## FARSB (Phenylalanine--tRNA ligase beta subunit), Macaca mulatta

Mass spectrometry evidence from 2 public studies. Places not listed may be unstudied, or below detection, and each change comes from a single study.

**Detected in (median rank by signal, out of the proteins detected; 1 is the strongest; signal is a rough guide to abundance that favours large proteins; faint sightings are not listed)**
  pancreas  rank 620 of 5300 (1 study)
  frontal pole  rank 750 of 6000 (1 study)
  hippocampus  rank 780 of 5800 (1 study)
  superior temporal gyrus  rank 800 of 6000 (1 study)
  supramarginal gyrus  rank 820 of 6200 (1 study)
  pituitary gland  rank 940 of 7200 (1 study)
  hypothalamus  rank 930 of 6100 (1 study)
  adrenal gland  rank 1100 of 7100 (1 study)
  fallopian tube  rank 1100 of 6400 (1 study)
  cecum  rank 1300 of 6500 (1 study)
  ovary  rank 1100 of 4400 (1 study)
  duodenum  rank 1300 of 5900 (1 study)
  stomach  rank 1500 of 6600 (1 study)
  kidney  rank 1400 of 5900 (1 study)
  ileocecum  rank 1400 of 5300 (1 study)
  thyroid gland  rank 1400 of 5000 (1 study)
  aortic arch  rank 1400 of 4800 (1 study)
  thymus  rank 1700 of 6800 (1 study)
  carotid artery  rank 1400 of 4500 (1 study)
  lung  rank 1600 of 6200 (1 study)
  spleen  rank 1700 of 6400 (1 study)
  skin of back  rank 1600 of 5300 (1 study)
  entorhinal cortex  rank 780 of 1300 (1 study)
  primary visual cortex  rank 820 of 1200 (1 study)
  uterus  rank 1700 of 4800 (1 study)
  heart  rank 1600 of 3300 (1 study)
  facial skin  rank 1800 of 3400 (1 study)
  liver  rank 2300 of 4900 (1 study)
  femoral artery  rank 2000 of 3500 (1 study)
  femoral vein  rank 2000 of 3300 (1 study)